Title: TG 54:11

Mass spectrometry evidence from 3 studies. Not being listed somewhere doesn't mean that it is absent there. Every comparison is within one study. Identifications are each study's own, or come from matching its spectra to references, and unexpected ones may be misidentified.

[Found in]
* skeletal muscle (Danio rerio)	1 study
* BT-549 cells (Homo sapiens)	1 study
* liver (Mus musculus)	1 study

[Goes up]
* eleostearic acid (25 µM, 8 h) vs vehicle, both with non-targeting siRNA [human BT-549 breast cancer cells]: 9.7x (n=3)
* eleostearic acid (25 µM, 8 h) vs vehicle, both with ACSL1 siRNA [human BT-549 breast cancer cells]: 8.9x (n=3)